# OVA6 (Proline--tRNA ligase, chloroplastic/mitochondrial), Arabidopsis thaliana

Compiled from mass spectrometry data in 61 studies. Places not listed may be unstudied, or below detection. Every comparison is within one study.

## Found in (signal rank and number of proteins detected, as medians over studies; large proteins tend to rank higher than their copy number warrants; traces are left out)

- seedling (Arabidopsis thaliana with Actinacidiphila bryophytorum)	no. 720 of 2400 (1 study)
- seedling	no. 950 of 3900 (20 studies, middle half 700 to 1300)
- seedling (Arabidopsis thaliana with Actinacidiphila cocklensis)	no. 740 of 2400 (1 study)
- leaf	no. 790 of 2500 (15 studies, middle half 560 to 1100)
- whole plant	no. 1100 of 4600 (5 studies, 790 to 2200)
- rosette	no. 960 of 3100 (4 studies, 540 to 1700)
- shoot	no. 1300 of 4400 (5 studies, 1000 to 3700)
- cell suspension culture	no. 1300 of 4800 (1 study)
- mature pollen	no. 1200 of 3700 (1 study)
- leaf epidermis (Arabidopsis thaliana with Fusarium graminearum)	no. 1200 of 3600 (1 study)
- leaf epidermis	no. 1200 of 3700 (1 study)
- cultured cells	no. 2300 of 5100 (2 studies, 1700 to 2900)
- seed	no. 4200 of 7800 (1 study)

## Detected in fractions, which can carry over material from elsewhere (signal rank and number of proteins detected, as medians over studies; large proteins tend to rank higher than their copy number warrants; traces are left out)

- cotyledon, soluble fraction	no. 280 of 1800 (1 study)
- leaf, ammonium sulfate fraction	no. 280 of 1300 (1 study)
- leaf, chloroplasts	no. 370 of 1400 (1 study)
- cell suspension culture, soluble fraction	no. 1400 of 6000 (1 study)
- seed, polysomes	no. 1700 of 6400 (1 study)

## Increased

- 48 h vs 26 h after imbibition — seeds of Arabidopsis thaliana Col-0 — 3.6x (n=3)
- 72 h vs 48 h after imbibition — seeds of Arabidopsis thaliana Col-0 — 1.9x (n=3)
- imbibed (48 h) vs after-ripened seeds, monosomal fraction — seeds of Arabidopsis thaliana accession Col-0 — 2.7x (n=3)
- clpc1 mutant vs wild type — seedlings of Arabidopsis thaliana Col-0 — 1.5x (n=3)
- 24 h white light vs 0 h (etiolated) — whole seedlings of Arabidopsis thaliana Col-0 grown 3 days in the dark — 1.5x (n=3)
- 48 h white light vs 0 h (etiolated) — whole seedlings of Arabidopsis thaliana Col-0 grown 3 days in the dark — 1.8x (n=3)
- 72 h white light vs 0 h (etiolated) — whole seedlings of Arabidopsis thaliana Col-0 grown 3 days in the dark — 1.7x (n=3)
- 96 h white light vs 0 h (etiolated) — whole seedlings of Arabidopsis thaliana Col-0 grown 3 days in the dark — 1.6x (n=3)

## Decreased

- phosphate vs phosphite — Arabidopsis thaliana suspension cell cultures — 1.7x (n=4)
- simultaneous copper and iron deficiency vs control — rosette leaves of hydroponically grown Arabidopsis thaliana Col-0 plants — 1.6x (n=4)
- rof1 rof2 double mutant vs wild type, both after heat acclimation at 37 °C — rof1 rof2 double mutant Arabidopsis thaliana seedlings vs wild-type Arabidopsis thaliana seedlings — 2.2x (n=3)
- lincomycin vs untreated, in Col-0 — 6-day-old Arabidopsis thaliana Col-0 seedlings — 4.1x (n=3)
- lincomycin vs untreated, in gun1-102 mutant — 6-day-old Arabidopsis thaliana gun1-102 mutant seedlings — 4.8x (n=3)
- nitrogen starvation vs control with nitrogen — Arabidopsis thaliana Col-0 plants — 1.5x (n=4)
- nitrogen starvation vs control with nitrogen, in atg5 knockout — Arabidopsis thaliana plants — 1.9x (n=4)
- nitrogen starvation vs control with nitrogen, in atg7 knockout — Arabidopsis thaliana plants — 1.9x (n=4)
- nitrogen starvation vs control with nitrogen, in atg8 nine-gene mutant — Arabidopsis thaliana plants — 1.5x (n=4)

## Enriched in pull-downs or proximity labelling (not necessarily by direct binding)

- IMTACT affinity-purified vs crude mitochondrial fraction, flower buds — mitochondria from flower buds of Arabidopsis thaliana expressing the IMTACT construct — 1.9x (n=4)
- SWP73B-YFP pull-down vs YFP-only control — anti-GFP pull-downs from three-week-old Arabidopsis thaliana plants — 7.1x (n=6)
- SWP73A-YFP pull-down vs YFP-only control — anti-GFP pull-downs from three-week-old Arabidopsis thaliana plants — 7.6x (n=6)
- SWI3D-YFP pull-down vs YFP-only control — anti-GFP pull-downs from three-week-old Arabidopsis thaliana plants — 2.8x (n=3)